== PA1513 – Urate oxidase N-terminal domain-containing protein in Pseudomonas aeruginosa ==

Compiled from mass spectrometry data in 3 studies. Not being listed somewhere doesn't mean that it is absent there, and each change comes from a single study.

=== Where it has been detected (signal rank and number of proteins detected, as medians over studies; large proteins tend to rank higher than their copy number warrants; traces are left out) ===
- cultured cells [rank 1800 of 4100 (1 study)]
- cultured cells (Pseudomonas aeruginosa with Pseudomonas phage WCHPA-P1) [rank 2000 of 3400 (1 study)]

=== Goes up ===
- carbenicillin (4 h) vs untreated 4 h control — Pseudomonas aeruginosa clinical isolate LESB58 grown in cation-adjusted Mueller-Hinton broth — 2.7× (n=4)